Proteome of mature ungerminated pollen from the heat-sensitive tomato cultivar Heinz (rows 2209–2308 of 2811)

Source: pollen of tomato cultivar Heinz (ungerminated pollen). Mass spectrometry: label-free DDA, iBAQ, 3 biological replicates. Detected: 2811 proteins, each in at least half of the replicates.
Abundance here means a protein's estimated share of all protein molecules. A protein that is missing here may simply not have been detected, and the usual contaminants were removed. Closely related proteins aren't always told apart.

2209. A0A2G3BLH8 – Solyc09g031600.2.1 Sorting nexin 2A (AHRD V3.3 *** A0A2G3BLH8_CAPCH) — 7.7 ppm, seen in 2 of 3
2210. A0A2G3BSP3 – Solyc08g067910.3.1 Syntaxin (AHRD V3.3 *** A0A2G3BSP3_CAPCH) — 7.7 ppm, seen in 2 of 3
2211. Solyc03g116500.4.1polygalacturonase(XOPG – Solyc03g116500.4.1 polygalacturonase (XOPG1) — 7.7 ppm, seen in 2 of 3
2212. GAPC2 – Solyc03g111010.5.1 Glyceraldehyde-3-phosphate dehydrogenase (AHRD V3.11 *** tr [A0A0F7JIC2] from Nicotiana benthamiana — 7.7 ppm, seen in 2 of 3
2213. Solyc01g005490.3.1IAA-aminoacidhydrolase – Solyc01g005490.3.1 IAA-amino acid hydrolase IL.1 — 7.7 ppm, seen in 2 of 3
2214. CQW23_01487 – Solyc01g091070.3.1 Methionine aminopeptidase (AHRD V3.3 *** A0A2G2XNQ4_CAPBA) [A0A2G2XNQ4] from Capsicum baccatum — 7.6 ppm, seen in 2 of 3
2215. GA_TR2370_c0_g1_i1_g.7801 – Solyc08g079520.3.1 SNARE-interacting protein KEULE (AHRD V3.3 *** A0A1J3CBK9_NOCCA) [A0A1J3CBK9] from Noccaea caerulescens — 7.6 ppm, seen in 2 of 3
2216. 11408607 – Solyc09g011470.3.1 Plant/T7H20-70 protein (AHRD V3.3 *-* G7L5L0_MEDTR) [G7L5L0] from Medicago truncatula — 7.6 ppm, seen in 2 of 3
2217. A0A2G3C3Q3 – Solyc06g009020.2.1 Glutathione S-transferase (AHRD V3.3 *** A0A2G3C3Q3_CAPCH) — 7.6 ppm, seen in 2 of 3
2218. Solyc10g006980.3.13-deoxy-manno-octuloso – Solyc10g006980.3.1 3-deoxy-manno-octulosonate cytidylyltransferase (AHRD V3.3 *** KDSB_MAIZE) — 7.6 ppm, seen in 2 of 3
2219. A0A1U8GMC4 – Solyc11g020870.3.1 UPF0160 protein MYG1, mitochondrial (AHRD V3.3 *** A0A1U8GMC4_CAPAN) from Capsicum annuum — 7.6 ppm, seen in 2 of 3
2220. Solyc02g084210.1.1GDP-mannose4 – Solyc02g084210.1.1 GDP-mannose 4,6-dehydratase (AHRD V3.3 *** A0A2G3CZP5_CAPCH) — 7.6 ppm, seen in 2 of 3
2221. CQW23_16494 – Solyc07g007550.3.1 Heparanase-like protein 3 (AHRD V3.3 *** A0A2G2WBB8_CAPBA) [A0A2G2WBB8] from Capsicum baccatum — 7.6 ppm, seen in 2 of 3
2222. T459_30531 – Solyc12g044300.2.1 Malonate--CoA ligase (AHRD V3.3 *** A0A2G2Y8M1_CAPAN) [A0A2G2Y8M1] from Capsicum annuum — 7.6 ppm, seen in 2 of 3
2223. T459_13312 – Solyc04g080873.2.1 Xylem cysteine proteinase 1 (AHRD V3.11 *** tr [A0A1U8GAZ9] from Capsicum annuum — 7.5 ppm
2224. GA_TR1786_c0_g1_i1_g.5484 – Solyc02g067210.3.1 KH domain-containing protein (AHRD V3.3 *** A0A1J3DQI6_NOCCA) [A0A1J3DQI6] from Noccaea caerulescens — 7.5 ppm, seen in 2 of 3
2225. LOC108998875 – Solyc04g008640.3.1 conserved oligomeric Golgi complex subunit 3 (AHRD V3.3 *** A0A2I4FHP6_9ROSI) [A0A2I4FHP6] from Juglans regia — 7.5 ppm, seen in 2 of 3
2226. A0A2G3D874 – Solyc02g091100.3.1 2-hydroxyacyl-CoA lyase (AHRD V3.3 *** A0A2G3D874_CAPCH) — 7.5 ppm, seen in 2 of 3
2227. Solyc01g101060.4.1S-adenosyl-L-methionin – Solyc01g101060.4.1 S-adenosyl-L-methionine synthetase — 7.4 ppm, seen in 2 of 3
2228. BVC80_9065g28 – Solyc11g010890.3.1 Exostosin-like (AHRD V3.3 *** A0A200PNJ6_9MAGN) [A0A200PNJ6] from Macleaya cordata — 7.4 ppm, seen in 2 of 3
2229. T459_21702 – Solyc08g068300.3.1 Coiled-coil domain-containing protein 25 (AHRD V3.3 *** A0A1U8DSI6_CAPAN) [A0A1U8DSI6] from Capsicum annuum — 7.4 ppm, seen in 2 of 3
2230. Solyc12g088830.3.1ProteinWEAKCHLOROPLAST – Solyc12g088830.3.1 Protein WEAK CHLOROPLAST MOVEMENT UNDER BLUE LIGHT.1 — 7.4 ppm, seen in 2 of 3
2231. T459_34820 – Solyc05g055420.4.1 Glycosyltransferase family protein 64 protein C5 (AHRD V3.3 *** A0A1U8GRM7_CAPAN) [A0A1U8GRM7] from Capsicum annuum — 7.4 ppm, seen in 2 of 3
2232. Solyc02g079210.3.1MultipleorganellarRNAe – Solyc02g079210.3.1 Multiple organellar RNA editing factor 5, mitochondrial (AHRD V3.3 *** A0A2G3D600_CAPCH) — 7.4 ppm, seen in 2 of 3
2233. T459_05863 – Solyc02g080130.5.1 Chaperone protein dnaJ 50 (AHRD V3.11 *** tr [A0A2G3A964] from Capsicum annuum — 7.4 ppm, seen in 2 of 3
2234. A0A2G2V8K0 – Solyc03g117940.3.1 U2 small nuclear ribonucleoprotein A (AHRD V3.3 *** A0A2G2V8K0_CAPBA),Pfam:PF14580 from Capsicum baccatum — 7.3 ppm, seen in 2 of 3
2235. CTI12_AA136350 – Solyc03g033380.3.1 SPla/RYanodine receptor (SPRY) domain-containing protein (AHRD V3.3 *** A0A2U1PMW4_ARTAN) [A0A2U1PMW4] from Artemisia annua — 7.3 ppm, seen in 2 of 3
2236. Q8SAG1 – Solyc03g005250.5.1 ATP sulfurylase (AHRD V3.11 *** tr from Glycine max — 7.3 ppm, seen in 2 of 3
2237. At2g35460 – Solyc01g007240.3.1 Late embryogenesis abundant (LEA) hydroxyproline-rich glycoprotein family (AHRD V3.3 *** O82294_ARATH) [O82294] from Arabidopsis thaliana — 7.3 ppm, seen in 2 of 3
2238. A0A2G3CE29 – Solyc04g010260.3.1 Splicing factor 3B subunit 3 (AHRD V3.3 *** A0A2G3CE29_CAPCH) — 7.3 ppm
2239. L195_g004740 – Solyc12g006950.2.1 Sulfate transporter-like protein (AHRD V3.3 *** A0A2K3NYV6_TRIPR) [A0A2K3NYV6] from Trifolium pratense — 7.3 ppm, seen in 2 of 3
2240. CQW23_19807 – Solyc01g096270.3.1 Cytochrome b5 (AHRD V3.3 *** A0A2G2W6T4_CAPBA) [A0A2G2W6T4] from Capsicum baccatum — 7.3 ppm, seen in 2 of 3
2241. A0A2I4EI43 – Solyc01g088600.5.1 protein TRIGALACTOSYLDIACYLGLYCEROL 4, chloroplastic (AHRD V3.11 *** tr from Juglans regia — 7.2 ppm, seen in 2 of 3
2242. CFOL_v3_23462 – Solyc11g065390.3.1 DUF604 domain-containing protein (AHRD V3.3 *** A0A1Q3CIC6_CEPFO) [A0A1Q3CIC6] from Cephalotus follicularis — 7.2 ppm, seen in 2 of 3
2243. CQW23_28948 – Solyc12g095850.2.1 Tryptophan--tRNA ligase (AHRD V3.3 *** A0A2G2VHY5_CAPBA) [A0A2G2VHY5] from Capsicum baccatum — 7.2 ppm, seen in 2 of 3
2244. BVC80_9097g76 – Solyc06g083810.3.1 Glycolipid transfer protein domain (AHRD V3.3 *** A0A200QEY9_9MAGN) [A0A200QEY9] from Macleaya cordata — 7.2 ppm, seen in 2 of 3
2245. LOC109002631 – Solyc11g073280.2.1 THO complex subunit 4A-like (AHRD V3.3 *** A0A2I4FWJ6_9ROSI) [A0A2I4FWJ6] from Juglans regia — 7.2 ppm, seen in 2 of 3
2246. A0A1U8EMR2 – Solyc10g005110.3.1 Oxygen-dependent coproporphyrinogen-III oxidase, chloroplastic (AHRD V3.3 *** A0A1U8EMR2_CAPAN) from Capsicum annuum — 7.2 ppm
2247. gatA – Solyc10g007840.3.1 Glutamyl-tRNA(Gln) amidotransferase subunit A (AHRD V3.3 *** E4S4M7_CALKI) [E4S4M7] from Caldicellulosiruptor acetigenus — 7.2 ppm
2248. Solyc04g076060.3.1tft10 – Solyc04g076060.3.1 tft10 — 7.1 ppm, seen in 2 of 3
2249. GET4 – Solyc12g017820.2.1 Golgi-to-ER traffic-like protein (AHRD V3.3 *** A0A1P8BH44_ARATH) [A0A1P8BH44] from Arabidopsis thaliana — 7.1 ppm, seen in 2 of 3
2250. Solyc08g006480.4.1flocculationproteinChr — 7.1 ppm, seen in 2 of 3
2251. At3g02510 – Solyc02g085780.3.1 Regulator of chromosome condensation (RCC1) family protein (AHRD V3.3 *** Q0WSJ9_ARATH) [Q0WSJ9] from Arabidopsis thaliana — 7.1 ppm, seen in 2 of 3
2252. A0A2G3BP42 – Solyc12g009150.2.1 Protein trichome birefringence-like 16 (AHRD V3.3 *** A0A2G3BP42_CAPCH) — 7.1 ppm, seen in 2 of 3
2253. At4g11860 – Solyc08g080110.4.1 FAM63A-like protein (DUF544) (AHRD V3.11 *-* tr [Q8LE63] from Arabidopsis thaliana — 7.1 ppm
2254. A0A2G3AF80 – Solyc08g007110.4.1 Regulator of nonsense transcripts.1 from Capsicum annuum — 7.1 ppm, seen in 2 of 3
2255. CQW23_20063 – Solyc01g098230.3.1 Mitochondrial import inner membrane translocase subunit TIM44-2 (AHRD V3.3 *** A0A2G2W7N1_CAPBA) [A0A2G2W7N1] from Capsicum baccatum — 7 ppm
2256. A0A2G3B1E4 – Solyc11g006320.2.1 Ubiquitin carboxyl-terminal hydrolase 12 (AHRD V3.3 *** A0A2G3B1E4_CAPCH) — 7 ppm, seen in 2 of 3
2257. LOC109018468 – Solyc09g065480.2.1 type I inositol polyphosphate 5-phosphatase 4-like (AHRD V3.3 *** A0A2I4HJ41_9ROSI) [A0A2I4HJ41] from Juglans regia — 7 ppm, seen in 2 of 3
2258. T459_22317 – Solyc01g098440.3.1 Receptor-like cytosolic serine/threonine-protein kinase RBK2 (AHRD V3.3 *** A0A2G2YZ52_CAPAN) [A0A2G2YZ52] from Capsicum annuum — 7 ppm, seen in 2 of 3
2259. At1g61150 – Solyc03g006580.3.1 LisH and RanBPM domains containing protein (AHRD V3.3 *** A8MQN5_ARATH) [A8MQN5] from Arabidopsis thaliana — 7 ppm, seen in 2 of 3
2260. Solyc02g082280.3.1Traffickingproteinpart – Solyc02g082280.3.1 Trafficking protein particle complex subunit .1 — 6.9 ppm
2261. Solyc09g015530.3.1transmembraneprotein(A – Solyc09g015530.3.1 transmembrane protein (AHRD V3.3 *** AT3G51580.1) — 6.9 ppm, seen in 2 of 3
2262. TWD40-2 – Solyc01g102510.4.1 Transducin/WD40 repeat-like superfamily protein (AHRD V3.3 *** F4KIH8_ARATH) [F4KIH8] from Arabidopsis thaliana — 6.9 ppm, seen in 2 of 3
2263. T459_31609 – Solyc01g080160.5.1 DUF21 domain-containing protein (AHRD V3.11 *** tr [A0A2G2Y4P4] from Capsicum annuum — 6.9 ppm, seen in 2 of 3
2264. Solyc04g082290.4.1inactivepurpleacidphos – Solyc04g082290.4.1 inactive purple acid phosphatase-like protein (AHRD V3.3 *** AT1G42430.1) — 6.9 ppm, seen in 2 of 3
2265. T459_11900 – Solyc11g050710.2.1 Exocyst complex component SEC10 (AHRD V3.3 *** A0A2G2ZN90_CAPAN) [A0A2G2ZN90] from Capsicum annuum — 6.9 ppm, seen in 2 of 3
2266. Solyc07g055860.4.1type5proteinserine/thr – Solyc07g055860.4.1 type 5 protein serine/threonine phosphatase 62 kDa isoform — 6.9 ppm, seen in 2 of 3
2267. T459_20688 – Solyc07g063650.4.1 Ubiquitin carboxyl-terminal hydrolase (AHRD V3.3 *** A0A2G2Z5A0_CAPAN) [A0A2G2Z5A0] from Capsicum annuum — 6.9 ppm, seen in 2 of 3
2268. T459_09967 – Solyc03g019900.3.1 Serine/threonine-protein phosphatase (AHRD V3.3 *** A0A1U8FXG4_CAPAN) [A0A1U8FXG4] from Capsicum annuum — 6.8 ppm, seen in 2 of 3
2269. Solyc06g076660.3.1proliferatingcellnucle – Solyc06g076660.3.1 proliferating cell nuclear antigen — 6.8 ppm, seen in 2 of 3
2270. CTI12_AA500860 – Solyc01g099680.3.1 Rubber elongation factor (AHRD V3.3 *** A0A2U1LDB4_ARTAN) [A0A2U1LDB4] from Artemisia annua — 6.8 ppm, seen in 2 of 3
2271. Solyc04g071730.3.1Syntaxin-.1 – Solyc04g071730.3.1 Syntaxin-.1 — 6.8 ppm, seen in 2 of 3
2272. LE_TR1503_c0_g1_i1_g.3986 – Solyc11g005600.2.1 Translation initiation factor eIF-2B subunit beta (AHRD V3.3 *** A0A1J3HDS0_NOCCA) [A0A1J3HDS0] from Noccaea caerulescens — 6.8 ppm, seen in 2 of 3
2273. CTI12_AA123440 – Solyc05g052970.4.1 S-adenosyl-L-methionine-dependent methyltransferases superfamily protein (AHRD V3.3 *** A0A2U1PR33_ARTAN) [A0A2U1PR33] from Artemisia annua — 6.8 ppm, seen in 2 of 3
2274. LOC108984312 – Solyc11g071270.2.1 target of Myb protein 1-like (AHRD V3.3 *** A0A2I4DXB2_9ROSI) [A0A2I4DXB2] from Juglans regia — 6.8 ppm, seen in 2 of 3
2275. CQW23_01659 – Solyc01g008840.3.1 COP9 signalosome complex subunit 2 (AHRD V3.3 *** A0A2G2XP81_CAPBA) [A0A2G2XP81] from Capsicum baccatum — 6.7 ppm, seen in 2 of 3
2276. At1g11390 – Solyc03g006660.3.1 Protein kinase superfamily protein (AHRD V3.3 *** F4I8V6_ARATH) [F4I8V6] from Arabidopsis thaliana — 6.7 ppm, seen in 2 of 3
2277. T459_10312 – Solyc03g114600.5.1 LAG1 longevity assurance-like protein 1 (AHRD V3.11 *** tr [A0A2G3A1X2] from Capsicum annuum — 6.7 ppm, seen in 2 of 3
2278. B6TWM7 – Solyc04g049550.3.1 CDP-diacylglycerol--glycerol-3-phosphate 3-phosphatidyltransferase (AHRD V3.3 *** B6TWM7_MAIZE) from Zea mays — 6.7 ppm, seen in 2 of 3
2279. CQW23_10054 – Solyc04g064490.3.1 Hexosyltransferase (AHRD V3.3 *** A0A2G2WYI5_CAPBA) [A0A2G2WYI5] from Capsicum baccatum — 6.7 ppm, seen in 2 of 3
2280. A0A2G2X7N7 – Solyc03g098230.3.1 Bifunctional D-cysteine desulfhydrase/1-aminocyclopropane-1-carboxylate deaminase, mitochondrial (AHRD V3.3 *** A0A2G2X7N7_CAPBA) from Capsicum baccatum — 6.7 ppm, seen in 2 of 3
2281. 11435321 – Solyc06g082610.5.1 Receptor-like kinase (AHRD V3.11 *** tr [G7K0V8] from Medicago truncatula — 6.7 ppm, seen in 2 of 3
2282. A0A2G2XML6 – Solyc08g074550.3.1 Threonine--tRNA ligase, cytoplasmic (AHRD V3.3 *** A0A2G2XML6_CAPBA) from Capsicum baccatum — 6.6 ppm, seen in 2 of 3
2283. TAPDE_003697 – Solyc02g088550.4.1 Ubiquitin conjugation factor E4 (AHRD V3.3 *-* R4XJD8_TAPDE) [R4XJD8] from Taphrina deformans — 6.6 ppm, seen in 2 of 3
2284. Solyc06g073390.3.1farnesylproteintransfe – Solyc06g073390.3.1 farnesyl protein transferase subunit A — 6.6 ppm, seen in 2 of 3
2285. KFL_001220070 – Solyc05g054240.3.1 Arginine methyltransferase (AHRD V3.3 *** A0A1Y1HZY4_KLENI) [A0A1Y1HZY4] from Klebsormidium nitens — 6.6 ppm, seen in 2 of 3
2286. CI238_01373 – Solyc11g072640.3.1 Zinc-binding dehydrogenase (AHRD V3.3 *** A0A162PTR1_9PEZI) [A0A162PTR1] from Colletotrichum incanum — 6.6 ppm, seen in 2 of 3
2287. BVC80_9063g25 – Solyc03g120450.4.1 Aminotransferase (AHRD V3.3 *** A0A200PN75_9MAGN) [A0A200PN75] from Macleaya cordata — 6.5 ppm, seen in 2 of 3
2288. LOC109004981 – Solyc12g049580.2.1 translation initiation factor eIF-2B subunit alpha (AHRD V3.3 *** A0A2I4G5S8_9ROSI) [A0A2I4G5S8] from Juglans regia — 6.5 ppm, seen in 2 of 3
2289. CTI12_AA329470 – Solyc02g090570.4.1 Transducin/WD40 repeat-like superfamily protein (AHRD V3.3 *** A0A2U1MYP5_ARTAN) [A0A2U1MYP5] from Artemisia annua — 6.5 ppm
2290. PUX8 – Solyc08g080410.3.1 Plant ubx domain-containing protein 8 (AHRD V3.3 *** A0A1J6KG92_NICAT) [A0A1J6KG92] from Nicotiana attenuata — 6.5 ppm
2291. Solyc11g069270.2.1beta-galactosidase5 – Solyc11g069270.2.1 beta-galactosidase 5 — 6.5 ppm
2292. CTI12_AA393100 – Solyc12g009610.2.1 RabGAP/TBC domain-containing protein (AHRD V3.3 *** A0A2U1MDC7_ARTAN) [A0A2U1MDC7] from Artemisia annua — 6.5 ppm, seen in 2 of 3
2293. BVC80_441g81 – Solyc01g097300.4.1 Prefoldin subunit 4 (AHRD V3.3 *** A0A200Q4E2_9MAGN) [A0A200Q4E2] from Macleaya cordata — 6.5 ppm, seen in 2 of 3
2294. Solyc10g086410.3.1LEHSC270hsc-2heatshock – Solyc10g086410.3.1 LEHSC270 hsc-2heat shock protein cognate 70 — 6.5 ppm, seen in 2 of 3
2295. CQW23_10466 – Solyc04g074630.4.1 Serine--tRNA ligase (AHRD V3.3 *** A0A2G2WZW7_CAPBA) [A0A2G2WZW7] from Capsicum baccatum — 6.5 ppm, seen in 2 of 3
2296. Solyc01g091210.3.1RNA2'-phosphotransfera – Solyc01g091210.3.1 RNA 2-phosphotransferase, Tp.1 — 6.4 ppm, seen in 2 of 3
2297. L195_g025989 – Solyc08g080570.4.1 UDP-glucose 4-epimerase-like protein (AHRD V3.3 *** A0A2K3NI12_TRIPR) [A0A2K3NI12] from Trifolium pratense — 6.4 ppm, seen in 2 of 3
2298. A0A1S6GXB5 – Solyc01g009880.2.1 Exocyst subunit Exo70 family protein (AHRD V3.3 *** A0A1S6GXB5_TOBAC) from Nicotiana tabacum — 6.4 ppm, seen in 2 of 3
2299. A0A1U8FLJ7 – Solyc02g080270.4.1 Vacuolar protein sorting-associated protein 28 homolog (AHRD V3.11 *** tr from Capsicum annuum — 6.4 ppm, seen in 2 of 3
2300. A0A1V4EC63 – Solyc11g069290.2.1 Pyridoxal 5-phosphate synthase subunit PdxT (AHRD V3.3 *** A0A1V4EC63_9ACTN) — 6.4 ppm, seen in 2 of 3
2301. BVC80_849g13 – Solyc02g021230.4.1 Nucleotide-diphospho-sugar transferase (AHRD V3.3 *** A0A200Q0X1_9MAGN) [A0A200Q0X1] from Macleaya cordata — 6.4 ppm, seen in 2 of 3
2302. LOC109020640 – Solyc12g005780.3.1 traB domain-containing protein-like (AHRD V3.3 *** A0A2I4HRB9_9ROSI) [A0A2I4HRB9] from Juglans regia — 6.4 ppm, seen in 2 of 3
2303. T459_29624 – Solyc11g005620.1.1 Acetylglutamate kinase (AHRD V3.3 *** A0A1U8EW67_CAPAN) [A0A1U8EW67] from Capsicum annuum — 6.4 ppm, seen in 2 of 3
2304. A0A2K3MSF9 – Solyc06g082490.4.1 Alpha-1,3-mannosyltransferase ALG2 (AHRD V3.3 *** A0A2K3MSF9_TRIPR) from Trifolium pratense — 6.4 ppm, seen in 2 of 3
2305. BVC80_879g8 – Solyc00g171710.3.1 F-box domain (AHRD V3.11 *** tr [A0A200PYU1] from Macleaya cordata — 6.4 ppm, seen in 2 of 3
2306. T459_23441 – Solyc09g005310.3.1 LIMR family protein (AHRD V3.3 *** A0A1U8EDR8_CAPAN) [A0A1U8EDR8] from Capsicum annuum — 6.4 ppm, seen in 2 of 3
2307. CTI12_AA093520 – Solyc04g072410.4.1 Transport protein particle (TRAPP) component (AHRD V3.11 *** tr [A0A2U1LSV2] from Artemisia annua — 6.3 ppm, seen in 2 of 3
2308. A0A2G3BAA6 – Solyc11g072520.3.1 Arogenate dehydratase (AHRD V3.3 *** A0A2G3BAA6_CAPCH) — 6.3 ppm, seen in 2 of 3